Title: Felis catus FABP4 Fatty acid binding protein 4 [M3WSU7]

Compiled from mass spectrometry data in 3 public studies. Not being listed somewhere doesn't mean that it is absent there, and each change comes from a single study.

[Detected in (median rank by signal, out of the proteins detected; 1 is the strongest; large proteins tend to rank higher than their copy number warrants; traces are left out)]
- adipose tissue	#1 of 350 (1 study)
- connective tissue	#40 of 1800 (1 study)
- renal medulla	#580 of 2400 (1 study)
- skeletal muscle	#660 of 2100 (1 study)
- renal cortex	#800 of 2600 (1 study)
- blood serum	#670 of 1600 (1 study)